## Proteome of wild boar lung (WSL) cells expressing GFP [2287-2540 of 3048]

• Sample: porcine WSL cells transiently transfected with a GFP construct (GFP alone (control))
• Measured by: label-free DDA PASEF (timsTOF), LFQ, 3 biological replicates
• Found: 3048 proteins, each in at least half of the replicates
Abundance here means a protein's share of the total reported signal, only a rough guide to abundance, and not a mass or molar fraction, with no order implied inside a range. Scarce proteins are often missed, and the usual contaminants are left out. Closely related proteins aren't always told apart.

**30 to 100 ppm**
Gene or accession,Description
ADAM10,Disintegrin and metalloproteinase domain-containing protein 10
AK1,Adenylate kinase isoenzyme 1
ENSSSCP00000000231,ENSSSCG00000028516 La ribonucleoprotein 4 - VGNC Symbol VGNC:89641
ENSSSCP00000000283,ENSSSCG00000000268 aladin WD repeat nucleoporin - VGNC Symbol VGNC:84936
ENSSSCP00000001127,ENSSSCG00000001056 RAN binding protein 9 - VGNC Symbol VGNC:92082
ENSSSCP00000001170,ENSSSCG00000001100 capping protein regulator and myosin 1 linker 1 - VGNC Symbol VGNC:86192
ENSSSCP00000002024,ENSSSCG00000001850 actin related protein 2/3 complex inhibitor - NCBI gene (formerly Entrezgene) 100689297
ENSSSCP00000002086,ENSSSCG00000001907 ubiquitin like 7 - VGNC Symbol VGNC:94661
ENSSSCP00000002337,ENSSSCG00000002138 O-sialoglycoprotein endopeptidase - VGNC Symbol VGNC:91078
ENSSSCP00000002734,ENSSSCG00000002526 REST corepressor 1 - VGNC Symbol VGNC:92183
ENSSSCP00000002980,ENSSSCG00000002762 telomeric repeat binding factor 2 - VGNC Symbol VGNC:93882
ENSSSCP00000003025,ENSSSCG00000002805 cilia and flagella associated protein 20 - VGNC Symbol VGNC:86597
ENSSSCP00000003294,ENSSSCG00000003040 Rho guanine nucleotide exchange factor 1 - VGNC Symbol VGNC:96922
ENSSSCP00000003354,ENSSSCG00000003098 protein phosphatase 5 catalytic subunit - VGNC Symbol VGNC:98541
ENSSSCP00000003436,ENSSSCG00000003169 PIH1 domain containing 1 - VGNC Symbol VGNC:91433
ENSSSCP00000003861,ENSSSCG00000003558 ribosomal protein S6 kinase A1 - VGNC Symbol VGNC:92440
ENSSSCP00000003900,ENSSSCG00000003596 small nuclear ribonucleoprotein U5 subunit 40 - VGNC Symbol VGNC:93294
ENSSSCP00000004423,ENSSSCG00000004093 iodotyrosine deiodinase - VGNC Symbol VGNC:89260
ENSSSCP00000004896,ENSSSCG00000004541 ferrochelatase - VGNC Symbol VGNC:88081
ENSSSCP00000005138,ENSSSCG00000004766 RAD51 recombinase - VGNC Symbol VGNC:92056
ENSSSCP00000005510,ENSSSCG00000005126 phospholipase A2 activating protein - VGNC Symbol VGNC:91502
ENSSSCP00000005619,ENSSSCG00000005227 pumilio RNA binding family member 3 - VGNC Symbol VGNC:92003
ENSSSCP00000006161,ENSSSCG00000005751 collagen type V alpha 1 chain - VGNC Symbol VGNC:86877
ENSSSCP00000006424,ENSSSCG00000006014 RAD21 cohesin complex component - VGNC Symbol VGNC:92054
ENSSSCP00000006663,ENSSSCG00000006250 LYN proto-onco Src family tyrosine kinase - VGNC Symbol VGNC:89910
ENSSSCP00000007349,ENSSSCG00000006894 formin binding protein 1 like - VGNC Symbol VGNC:88179
ENSSSCP00000007572,ENSSSCG00000007109 5-3 exoribonuclease 2 - VGNC Symbol VGNC:95571
ENSSSCP00000007612,ENSSSCG00000035666 chromosome 17 C20orf27 homolog - VGNC Symbol VGNC:95684
ENSSSCP00000007918,ENSSSCG00000007431 cathepsin A - VGNC Symbol VGNC:96498
ENSSSCP00000008441,ENSSSCG00000007907 ubiquitin specific peptidase 7 - VGNC Symbol VGNC:94777
ENSSSCP00000008518,ENSSSCG00000007979 LUC7 like - VGNC Symbol VGNC:89893
ENSSSCP00000008677,ENSSSCG00000008127 small nuclear ribonucleoprotein U5 subunit 200 - HGNC:30859
ENSSSCP00000008794,ENSSSCG00000008237 retinol saturase - VGNC Symbol VGNC:92225
ENSSSCP00000009469,ENSSSCG00000008877 electron transfer flavoprotein dehydrogenase - VGNC Symbol VGNC:87803
ENSSSCP00000009999,ENSSSCG00000009369 component of oligomeric golgi complex 6 - VGNC Symbol VGNC:86858
ENSSSCP00000010179,ENSSSCG00000009532 protein O-glucosyltransferase 2 - VGNC Symbol VGNC:91624
ENSSSCP00000010381,ENSSSCG00000029331 palladin cytoskeletal associated protein - HGNC:17068
ENSSSCP00000010409,ENSSSCG00000009747 syntaxin 2 - VGNC Symbol VGNC:93590
ENSSSCP00000010969,ENSSSCG00000010289 mitochondrial calcium uptake 1 - VGNC Symbol VGNC:90211
ENSSSCP00000011143,ENSSSCG00000010454 interferon induced protein with tetratricopeptide repeats 5 - HGNC:13328
ENSSSCP00000011345,ENSSSCG00000010648 coiled-coil domain containing 186 - VGNC Symbol VGNC:86280
ENSSSCP00000011512,ENSSSCG00000010799 component of oligomeric golgi complex 7 - VGNC Symbol VGNC:86859
ENSSSCP00000011571,ENSSSCG00000010853 epoxide hydrolase 1 - NCBI gene (formerly Entrezgene) 397639
ENSSSCP00000011811,ENSSSCG00000011075 KIAA1217 - VGNC Symbol VGNC:96079
ENSSSCP00000011851,ENSSSCG00000011112 cell division cycle 123 - VGNC Symbol VGNC:95819
ENSSSCP00000012308,ENSSSCG00000011550 calcium/calmodulin dependent protein kinase I - VGNC Symbol VGNC:86153
ENSSSCP00000012656,ENSSSCG00000011882 golgin B1 - VGNC Symbol VGNC:88554
ENSSSCP00000013037,ENSSSCG00000012251 ubiquitin specific peptidase 9 X-linked - HGNC:12632
ENSSSCP00000013161,ENSSSCG00000012366 LAS1 like ribosome biosis factor - VGNC Symbol VGNC:89645
ENSSSCP00000013618,ENSSSCG00000040321 of 3 Hsap:coagulation factor VIII associated 3 - HGNC:31850
ENSSSCP00000013861,ENSSSCG00000013034 phospholipase C beta 3 - VGNC Symbol VGNC:91516
ENSSSCP00000014284,ENSSSCG00000013435 methyl-CpG binding domain protein 3 - VGNC Symbol VGNC:90049
ENSSSCP00000014433,ENSSSCG00000013582 XPA binding protein 2 - VGNC Symbol VGNC:94992
ENSSSCP00000014525,ENSSSCG00000013662 peter pan homolog - NCBI gene (formerly Entrezgene) 100533476
ENSSSCP00000014980,ENSSSCG00000014088 IQ motif containing GTPase activating protein 2 - VGNC Symbol VGNC:89192
ENSSSCP00000015075,ENSSSCG00000014173 leucyl and cystinyl aminopeptidase - VGNC Symbol VGNC:89772
ENSSSCP00000015824,ENSSSCG00000014903 coiled-coil domain containing 90B - VGNC Symbol VGNC:86328
ENSSSCP00000015989,ENSSSCG00000015065 BUD13 homolog - VGNC Symbol VGNC:85919
ENSSSCP00000016231,ENSSSCG00000015305 GTP binding protein 10 - HGNC:25106
ENSSSCP00000016341,ENSSSCG00000015414 family with sequence similarity 185 member A - VGNC Symbol VGNC:87939
ENSSSCP00000016353,ENSSSCG00000015423 DnaJ heat shock protein family (Hsp40) member C2 - HGNC:13192
ENSSSCP00000016375,ENSSSCG00000015444 laminin subunit beta 1 - VGNC Symbol VGNC:89620
ENSSSCP00000016716,ENSSSCG00000015776 RWD domain containing 4 - VGNC Symbol VGNC:96022
ENSSSCP00000017723,ENSSSCG00000016732 transforming growth factor beta regulator 4 - NCBI gene (formerly Entrezgene) 397641
ENSSSCP00000017892,ENSSSCG00000016884 pelota mRNA surveillance and ribosome rescue factor - VGNC Symbol VGNC:91309
ENSSSCP00000018316,ENSSSCG00000017288 FtsJ RNA 2-O-methyltransferase 3 - VGNC Symbol VGNC:88261
ENSSSCP00000018469,ENSSSCG00000017428 junction plakoglobin - VGNC Symbol VGNC:99008
ENSSSCP00000018470,ENSSSCG00000017429 prolyl 3-hydroxylase family member 4 (inactive) - VGNC Symbol VGNC:99025
ENSSSCP00000018525,ENSSSCG00000017479 WAS/WASL interacting protein family member 2 - VGNC Symbol VGNC:99106
ENSSSCP00000018654,ENSSSCG00000017601 target of myb1 like 1 membrane trafficking protein - VGNC Symbol VGNC:94302
ENSSSCP00000019019,ENSSSCG00000017953 FMR1 autosomal homolog 2 - HGNC:4024
ENSSSCP00000019327,ENSSSCG00000029478 cullin 4B - HGNC:2555
ENSSSCP00000020060,ENSSSCG00000029119 pre-mRNA processing factor 6 - VGNC Symbol VGNC:95677
ENSSSCP00000020320,ENSSSCG00000040479 nudE neurodevelopment protein 1 - VGNC Symbol VGNC:90624
ENSSSCP00000020698,ENSSSCG00000020657 basal cell adhesion molecule - VGNC Symbol VGNC:96620
ENSSSCP00000021619,ENSSSCG00000023062 HIV-1 Tat specific factor 1 - VGNC Symbol VGNC:88998
ENSSSCP00000021782,ENSSSCG00000028889 VPS37B subunit of ESCRT-I - VGNC Symbol VGNC:94851
ENSSSCP00000021784,ENSSSCG00000026896 cleavage and polyadenylation specific factor 4 - VGNC Symbol VGNC:86961
ENSSSCP00000022676,ENSSSCG00000028865 Sin3A associated protein 18 - VGNC Symbol VGNC:92574
ENSSSCP00000022868,ENSSSCG00000025912 URI1 prefoldin like chaperone - VGNC Symbol VGNC:94731
ENSSSCP00000022901,ENSSSCG00000008222 charged multivesicular body protein 3 - HGNC:29865
ENSSSCP00000023163,ENSSSCG00000029326 cyclin B1 - VGNC Symbol VGNC:86349
ENSSSCP00000023219,ENSSSCG00000023263 mitochondrial ribosomal protein L45 - VGNC Symbol VGNC:90369
ENSSSCP00000023792,ENSSSCG00000006087 carboxypeptidase Q - VGNC Symbol VGNC:86958
ENSSSCP00000024184,ENSSSCG00000009611 exportin 7 - VGNC Symbol VGNC:95007
ENSSSCP00000024326,ENSSSCG00000028278 RNA polymerase II subunit A - VGNC Symbol VGNC:91646
ENSSSCP00000024370,ENSSSCG00000028571 family with sequence similarity 207 member A - VGNC Symbol VGNC:87948
ENSSSCP00000024413,ENSSSCG00000025571 RNA polymerase II subunit G - VGNC Symbol VGNC:91651
ENSSSCP00000024566,ENSSSCG00000020777 TRIO and F-actin binding protein - HGNC:17009
ENSSSCP00000024750,ENSSSCG00000022011 N-myc and STAT interactor - VGNC Symbol VGNC:96447
ENSSSCP00000024947,ENSSSCG00000027323 nuclear cap binding protein subunit 2 - VGNC Symbol VGNC:90604
ENSSSCP00000025535,ENSSSCG00000024242 mitochondrial ribosomal protein L54 - VGNC Symbol VGNC:90376
ENSSSCP00000025632,ENSSSCG00000003532 leucine zipper protein 1 - VGNC Symbol VGNC:89897
ENSSSCP00000026188,ENSSSCG00000022915 DEAD-box helicase 27 - HGNC:15837
ENSSSCP00000026614,ENSSSCG00000024245 aminoacyl tRNA synthetase complex interacting multifunctional protein 2 - VGNC Symbol VGNC:85203
ENSSSCP00000026888,ENSSSCG00000027119 cytochrome c oxidase assembly factor 7 - VGNC Symbol VGNC:96779
ENSSSCP00000027670,ENSSSCG00000026663 D-aminoacyl-tRNA deacylase 2 - VGNC Symbol VGNC:97970
ENSSSCP00000028183,ENSSSCG00000022774 NOP53 ribosome biosis factor - VGNC Symbol VGNC:90821
ENSSSCP00000028316,ENSSSCG00000015116 melanoma cell adhesion molecule - HGNC:6934
ENSSSCP00000028920,ENSSSCG00000003178 interferon regulatory factor 3 - VGNC Symbol VGNC:89206
ENSSSCP00000029115,ENSSSCG00000003663 hippocalcin like 1 - VGNC Symbol VGNC:88958
ENSSSCP00000030561,ENSSSCG00000010580 nuclear factor kappa B subunit 2 - VGNC Symbol VGNC:90720
ENSSSCP00000030911,ENSSSCG00000006201 ADP ribosylation factor guanine nucleotide exchange factor 1 - VGNC Symbol VGNC:85451
ENSSSCP00000031433,ENSSSCG00000012981 RELA proto-onco NF-kB subunit - VGNC Symbol VGNC:92203
ENSSSCP00000031496,ENSSSCG00000012934 copper chaperone for superoxide dismutase - VGNC Symbol VGNC:86376
ENSSSCP00000031729,ENSSSCG00000010494 sorbin and SH3 domain containing 1 - VGNC Symbol VGNC:93337
ENSSSCP00000031765,ENSSSCG00000035082 PHD finger protein 5A - VGNC Symbol VGNC:91388
ENSSSCP00000032049,ENSSSCG00000006893 BCAR3 adaptor protein NSP family member - VGNC Symbol VGNC:85771
ENSSSCP00000032449,ENSSSCG00000011064 acyl-CoA binding domain containing 5 - VGNC Symbol VGNC:95997
ENSSSCP00000032618,ENSSSCG00000008487 atlastin GTPase 2 - VGNC Symbol VGNC:85628
ENSSSCP00000033033,ENSSSCG00000017211 golgi associated gamma adaptin ear containing ARF binding protein 3 - VGNC Symbol VGNC:88433
ENSSSCP00000033853,ENSSSCG00000031073 BRISC and BRCA1 A complex member 1 - VGNC Symbol VGNC:99587
ENSSSCP00000033954,ENSSSCG00000004762 DnaJ heat shock protein family (Hsp40) member C17 - VGNC Symbol VGNC:103082
ENSSSCP00000034459,ENSSSCG00000006955 gasdermin D - VGNC Symbol VGNC:88718
ENSSSCP00000034847,ENSSSCG00000009887 N-alpha-acetyltransferase 25 NatB auxiliary subunit - VGNC Symbol VGNC:96750
ENSSSCP00000034999,ENSSSCG00000034129 mitochondrial ribosomal protein L33 - HGNC:14487
ENSSSCP00000035120,ENSSSCG00000033720 of 1 Hsap:inverted formin 2 - HGNC:23791
ENSSSCP00000035611,ENSSSCG00000037999 protein phosphatase 1 regulatory inhibitor subunit 14B - VGNC Symbol VGNC:91723
ENSSSCP00000035669,ENSSSCG00000038731 syntaxin 18 - VGNC Symbol VGNC:93588
ENSSSCP00000035877,ENSSSCG00000010274 sphingosine-1-phosphate lyase 1 - VGNC Symbol VGNC:92797
ENSSSCP00000036079,ENSSSCG00000005424 nipsnap homolog 3A - HGNC:23619
ENSSSCP00000036476,ENSSSCG00000002441 protein phosphatase 4 regulatory subunit 3A - VGNC Symbol VGNC:91757
ENSSSCP00000036738,ENSSSCG00000010146 galectin 8 - VGNC Symbol VGNC:89697
ENSSSCP00000037430,ENSSSCG00000039838 regulator of G protein signaling 10 - VGNC Symbol VGNC:92259
ENSSSCP00000039198,ENSSSCG00000012639 THO complex 2 - VGNC Symbol VGNC:93957
ENSSSCP00000039446,ENSSSCG00000035565 coiled-coil domain containing 134 - VGNC Symbol VGNC:86256
ENSSSCP00000039723,ENSSSCG00000033149 DEAD-box helicase 47 - VGNC Symbol VGNC:87224
ENSSSCP00000040025,ENSSSCG00000040386 GINS complex subunit 2 - VGNC Symbol VGNC:88451
ENSSSCP00000040410,ENSSSCG00000014073 hexosaminidase subunit beta - VGNC Symbol VGNC:88861
ENSSSCP00000041005,ENSSSCG00000025545 histone deacetylase 6 - VGNC Symbol VGNC:88816
ENSSSCP00000041054,ENSSSCG00000004018 afadin adherens junction formation factor - VGNC Symbol VGNC:97869
ENSSSCP00000041096,ENSSSCG00000003679 protein phosphatase 4 regulatory subunit 1 - VGNC Symbol VGNC:98540
ENSSSCP00000042395,ENSSSCG00000013033 BCL2 associated agonist of cell death - VGNC Symbol VGNC:85743
ENSSSCP00000042528,ENSSSCG00000014372 IK cytokine - VGNC Symbol VGNC:89070
ENSSSCP00000042623,ENSSSCG00000040984 peptidylprolyl isomerase like 1 - HGNC:9260
ENSSSCP00000042720,ENSSSCG00000001732 methylmalonyl-CoA mutase - VGNC Symbol VGNC:98131
ENSSSCP00000043006,ENSSSCG00000003792 of 1 Hsap:leucine rich repeat containing 40 - HGNC:26004
ENSSSCP00000043771,ENSSSCG00000015784 acyl-CoA synthetase long chain family member 1 - VGNC Symbol VGNC:96294
ENSSSCP00000043785,ENSSSCG00000034860 HscB mitochondrial iron-sulfur cluster cochaperone - VGNC Symbol VGNC:88982
ENSSSCP00000044170,ENSSSCG00000038130 calcium activated nucleotidase 1 - VGNC Symbol VGNC:86166
ENSSSCP00000044187,ENSSSCG00000006475 IQ motif containing GTPase activating protein 3 - VGNC Symbol VGNC:89193
ENSSSCP00000044270,ENSSSCG00000031731 of 1 Hsap:nucleobindin 2 - HGNC:8044
ENSSSCP00000044757,ENSSSCG00000022815 glycogen phosphorylase B - VGNC Symbol VGNC:96525
ENSSSCP00000044908,ENSSSCG00000016017 DnaJ heat shock protein family (Hsp40) member C10 - HGNC:24637
ENSSSCP00000044915,ENSSSCG00000031123 peptidylprolyl isomerase G - VGNC Symbol VGNC:98214
ENSSSCP00000045159,ENSSSCG00000035615 glutathione S-transferase kappa 1 - NCBI gene (formerly Entrezgene) 100521480
ENSSSCP00000045377,ENSSSCG00000002404 serine palmitoyltransferase long chain base subunit 2 - VGNC Symbol VGNC:93440
ENSSSCP00000045437,ENSSSCG00000039171 myocardin related transcription factor B - VGNC Symbol VGNC:90404
ENSSSCP00000046124,ENSSSCG00000006562 GATA zinc finger domain containing 2B - VGNC Symbol VGNC:88369
ENSSSCP00000046357,ENSSSCG00000009372 mitochondrial ribosomal protein S31 - VGNC Symbol VGNC:90394
ENSSSCP00000046391,ENSSSCG00000040163 quiescin sulfhydryl oxidase 2 - VGNC Symbol VGNC:92034
ENSSSCP00000046478,ENSSSCG00000005459 Ecm29 proteasome adaptor and scaffold - VGNC Symbol VGNC:87535
ENSSSCP00000046502,ENSSSCG00000032182 CGG triplet repeat binding protein 1 - VGNC Symbol VGNC:86615
ENSSSCP00000046660,ENSSSCG00000008414 endoplasmic reticulum lectin 1 - VGNC Symbol VGNC:87775
ENSSSCP00000046999,ENSSSCG00000033620 solute carrier family 25 member 10 - VGNC Symbol VGNC:99041
ENSSSCP00000047374,ENSSSCG00000028609 solute carrier family 12 member 4 - VGNC Symbol VGNC:92924
ENSSSCP00000047460,ENSSSCG00000011631 ubiquitin like modifier activating enzyme 5 - VGNC Symbol VGNC:94629
ENSSSCP00000047742,ENSSSCG00000000806 SR-related CTD associated factor 11 - VGNC Symbol VGNC:92602
ENSSSCP00000048370,ENSSSCG00000014304 SEC24 homolog A COPII coat complex component - VGNC Symbol VGNC:92676
ENSSSCP00000048518,ENSSSCG00000017561 ATP binding cassette subfamily C member 3 - VGNC Symbol VGNC:84957
ENSSSCP00000048673,ENSSSCG00000031367 arylacetamide deacetylase - HGNC:17
ENSSSCP00000049079,ENSSSCG00000006619 sorting nexin 27 - VGNC Symbol VGNC:93316
ENSSSCP00000049209,ENSSSCG00000014223 COMM domain containing 10 - VGNC Symbol VGNC:86886
ENSSSCP00000049377,ENSSSCG00000039516 leucine rich repeat containing 47 - VGNC Symbol VGNC:89845
ENSSSCP00000049396,ENSSSCG00000034522 thyroid hormone receptor interactor 13 - NCBI gene (formerly Entrezgene) 100337674
ENSSSCP00000050532,ENSSSCG00000036106 tubulin gamma 1 - HGNC:12417
ENSSSCP00000050571,ENSSSCG00000013848 RAB8A member RAS onco family - VGNC Symbol VGNC:98275
ENSSSCP00000051024,ENSSSCG00000032740 transmembrane protein 106B - HGNC:22407
ENSSSCP00000051305,ENSSSCG00000006841 chloride channel CLIC like 1 - VGNC Symbol VGNC:86724
ENSSSCP00000051882,ENSSSCG00000002349 acyl-CoA thioesterase 4 - HGNC:19748
ENSSSCP00000051922,ENSSSCG00000031949 tumor protein p53 binding protein 1 - VGNC Symbol VGNC:94325
ENSSSCP00000051958,ENSSSCG00000038888 chromosome 6 C1orf122 homolog - VGNC Symbol VGNC:86060
ENSSSCP00000052521,ENSSSCG00000034942 steroidogenic acute regulatory protein - VGNC Symbol VGNC:95522
ENSSSCP00000052576,ENSSSCG00000016684 secernin 1 - VGNC Symbol VGNC:92647
ENSSSCP00000052646,ENSSSCG00000040879 CCHC-type zinc finger nucleic acid binding protein - VGNC Symbol VGNC:99708
ENSSSCP00000052694,ENSSSCG00000038534 TSR1 ribosome maturation factor - VGNC Symbol VGNC:94521
ENSSSCP00000052815,ENSSSCG00000006781 CTTNBP2 N-terminal like - VGNC Symbol VGNC:87082
ENSSSCP00000053137,ENSSSCG00000000152 RNA binding fox-1 homolog 2 - VGNC Symbol VGNC:92140
ENSSSCP00000053189,ENSSSCG00000026052 LSM family member 14B - VGNC Symbol VGNC:95691
ENSSSCP00000054533,ENSSSCG00000011760 TBL1X receptor 1 - VGNC Symbol VGNC:96600
ENSSSCP00000054839,ENSSSCG00000004748 NADH:ubiquinone oxidoreductase complex assembly factor 1 - VGNC Symbol VGNC:90638
ENSSSCP00000055556,ENSSSCG00000038442 trimethyllysine hydroxylase epsilon - VGNC Symbol VGNC:94226
ENSSSCP00000056074,ENSSSCG00000036964 family with sequence similarity 83 member H - VGNC Symbol VGNC:87993
ENSSSCP00000056809,ENSSSCG00000006540 PBX homeobox interacting protein 1 - HGNC:21199
ENSSSCP00000057274,ENSSSCG00000006771 solute carrier family 16 member 1 - NCBI gene (formerly Entrezgene) 100127159
ENSSSCP00000058063,ENSSSCG00000034518 torsin family 1 member A - VGNC Symbol VGNC:94316
ENSSSCP00000058115,ENSSSCG00000038766 mitotic arrest deficient 1 like 1 - VGNC Symbol VGNC:89938
ENSSSCP00000058336,ENSSSCG00000031280 mitochondrial ribosomal protein L57 - VGNC Symbol VGNC:90378
ENSSSCP00000059217,ENSSSCG00000003589 serine and arginine rich splicing factor 4 - NCBI gene (formerly Entrezgene) 768101
ENSSSCP00000059314,ENSSSCG00000038397 protein tyrosine kinase 2 - VGNC Symbol VGNC:98840
ENSSSCP00000059589,ENSSSCG00000005672 protein phosphatase 2 phosphatase activator - VGNC Symbol VGNC:91969
ENSSSCP00000059597,ENSSSCG00000008428 mutS homolog 2 - VGNC Symbol VGNC:90418
ENSSSCP00000059704,ENSSSCG00000050627 of 1 Hsap:trans-golgi network protein 2 - HGNC:15450
ENSSSCP00000060149,ENSSSCG00000022506 collagen type VI alpha 1 chain - HGNC:2211
ENSSSCP00000060290,ENSSSCG00000031808 transmembrane 9 superfamily member 2 - VGNC Symbol VGNC:94036
ENSSSCP00000060292,ENSSSCG00000026863 FERM ARH/RhoGEF and pleckstrin domain protein 1 - VGNC Symbol VGNC:88012
ENSSSCP00000060500,ENSSSCG00000014955 MRE11 homolog double strand break repair nuclease - VGNC Symbol VGNC:90342
ENSSSCP00000060523,ENSSSCG00000013410 switching B cell complex subunit SWAP70 - VGNC Symbol VGNC:93645
ENSSSCP00000060913,ENSSSCG00000008549 solute carrier family 4 member 1 adaptor protein - VGNC Symbol VGNC:93131
ENSSSCP00000061483,ENSSSCG00000003085 CLPTM1 regulator of GABA type A receptor forward trafficking - VGNC Symbol VGNC:86778
ENSSSCP00000061581,ENSSSCG00000016961 cyclin dependent kinase 7 - VGNC Symbol VGNC:86506
ENSSSCP00000062306,ENSSSCG00000030486 TBC1 domain family member 23 - VGNC Symbol VGNC:93772
ENSSSCP00000062387,ENSSSCG00000001925 ADP dependent glucokinase - VGNC Symbol VGNC:85150
ENSSSCP00000062469,ENSSSCG00000028602 GTP binding protein 4 - VGNC Symbol VGNC:95968
ENSSSCP00000062788,ENSSSCG00000010401 of 2 Hsap:WASH complex subunit 2A - HGNC:23416
ENSSSCP00000062898,ENSSSCG00000009674 elongator acetyltransferase complex subunit 3 - VGNC Symbol VGNC:87664
ENSSSCP00000063499,ENSSSCG00000007337 catenin beta like 1 - VGNC Symbol VGNC:95688
ENSSSCP00000063507,ENSSSCG00000016745 DEAD-box helicase 56 - VGNC Symbol VGNC:87232
ENSSSCP00000063568,ENSSSCG00000014829 mitochondrial ribosomal protein L48 - VGNC Symbol VGNC:90372
ENSSSCP00000063605,ENSSSCG00000006340 UDP-N-acetylglucosamine pyrophosphorylase 1 - VGNC Symbol VGNC:94626
ENSSSCP00000064168,ENSSSCG00000004484 collagen type XII alpha 1 chain - VGNC Symbol VGNC:86864
ENSSSCP00000064306,ENSSSCG00000001090 aldehyde dehydrogenase 5 family member A1 - VGNC Symbol VGNC:85241
ENSSSCP00000064477,ENSSSCG00000032919 autophagy related 4B cysteine peptidase - VGNC Symbol VGNC:95947
ENSSSCP00000064535,ENSSSCG00000010460 ribonuclease P/MRP subunit p30 - VGNC Symbol VGNC:92433
ENSSSCP00000064592,ENSSSCG00000018016 mitogen-activated protein kinase kinase 4 - VGNC Symbol VGNC:98101
ENSSSCP00000064650,ENSSSCG00000017783 of 1 Hsap:myosin XVIIIA - HGNC:31104
ENSSSCP00000064656,ENSSSCG00000009186 methionyl aminopeptidase 1 - VGNC Symbol VGNC:90151
ENSSSCP00000064917,ENSSSCG00000022451 WD repeat domain 73 - VGNC Symbol VGNC:94939
ENSSSCP00000064942,ENSSSCG00000001556 mitogen-activated protein kinase 14 - VGNC Symbol VGNC:90000
ENSSSCP00000065297,ENSSSCG00000023522 transglutaminase 2 - VGNC Symbol VGNC:95542
ENSSSCP00000065851,ENSSSCG00000033113 charged multivesicular body protein 7 - VGNC Symbol VGNC:86654
ENSSSCP00000066652,ENSSSCG00000004146 RALBP1 associated Eps domain containing 1 - VGNC Symbol VGNC:92213
ENSSSCP00000067529,ENSSSCG00000037597 cyclin dependent kinase 2 - NCBI gene (formerly Entrezgene) 100154715
ENSSSCP00000067559,ENSSSCG00000009666 epoxide hydrolase 2 - NCBI gene (formerly Entrezgene) 414425
ENSSSCP00000067637,ENSSSCG00000025284 coenzyme Q9 - VGNC Symbol VGNC:86910
ENSSSCP00000067652,ENSSSCG00000040296 enoyl-CoA hydratase and 3-hydroxyacyl CoA dehydrogenase - VGNC Symbol VGNC:87600
ENSSSCP00000068867,ENSSSCG00000025806 family with sequence similarity 118 member B - VGNC Symbol VGNC:87894
ENSSSCP00000068955,ENSSSCG00000008979 nucleoporin 54 - VGNC Symbol VGNC:98950
ENSSSCP00000069075,ENSSSCG00000002740 adaptor related protein complex 1 subunit gamma 1 - VGNC Symbol VGNC:85378
ENSSSCP00000069367,ENSSSCG00000025440 elongin A - VGNC Symbol VGNC:97048
ENSSSCP00000071569,ENSSSCG00000001423 negative elongation factor complex member E - VGNC Symbol VGNC:90682
ENSSSCP00000071761,ENSSSCG00000025344 polyhomeotic homolog 2 - VGNC Symbol VGNC:91371
ENSSSCP00000072252,ENSSSCG00000001507 zinc finger and BTB domain containing 22 - HGNC:13085
ENSSSCP00000072285,ENSSSCG00000026389 synaptojanin 2 binding protein - NCBI gene (formerly Entrezgene) 100514718
ENSSSCP00000072338,ENSSSCG00000034414 proteasome activator subunit 3 interacting protein 1 - VGNC Symbol VGNC:91927
ENSSSCP00000072679,ENSSSCG00000000139 intraflagellar transport 27 - VGNC Symbol VGNC:98043
ENSSSCP00000072888,ENSSSCG00000004552 thyroid hormone receptor interactor 4 - VGNC Symbol VGNC:94438
ENSSSCP00000073009,ENSSSCG00000031077 karyopherin subunit alpha 4 - VGNC Symbol VGNC:89563
ENSSSCP00000073038,ENSSSCG00000045808 of 1 Hsap:ER membrane protein complex subunit 8 - HGNC:7864
ENSSSCP00000073072,ENSSSCG00000020856 protein phosphatase methylesterase 1 - VGNC Symbol VGNC:91713
ENSSSCP00000073091,ENSSSCG00000008681 negative elongation factor complex member A - VGNC Symbol VGNC:90680
ENSSSCP00000073320,ENSSSCG00000011970 cms1 ribosomal small subunit homolog - VGNC Symbol VGNC:96723
ENSSSCP00000073436,ENSSSCG00000003465 filamin binding LIM protein 1 - VGNC Symbol VGNC:88023
ENSSSCP00000073451,ENSSSCG00000050014 mitochondrial ribosomal protein S16 - HGNC:14048
ENSSSCP00000073470,ENSSSCG00000015331 paraoxonase 2 - VGNC Symbol VGNC:91662
ENSSSCP00000073543,ENSSSCG00000002670 ubiquitin specific peptidase 10 - VGNC Symbol VGNC:94743
ENSSSCP00000073870,ENSSSCG00000004747 RTF1 homolog Paf1/RNA polymerase II complex component - VGNC Symbol VGNC:92493
ENSSSCP00000074177,ENSSSCG00000015755 1-acylglycerol-3-phosphate O-acyltransferase 5 - VGNC Symbol VGNC:95954
ENSSSCP00000074283,ENSSSCG00000005602 GTPase activating protein and VPS9 domains 1 - VGNC Symbol VGNC:88347
ENSSSCP00000074351,ENSSSCG00000027806 SAM and HD domain containing deoxynucleoside triphosphate triphosphohydrolase 1 - VGNC Symbol VGNC:95712
ENSSSCP00000074388,ENSSSCG00000038533 NSF attachment protein gamma - VGNC Symbol VGNC:90580
GNAQ,Guanine nucleotide-binding protein G(q) subunit alpha
PPP1R10,Serine/threonine-protein phosphatase 1 regulatory subunit 10
RNF114,E3 ubiquitin-protein ligase RNF114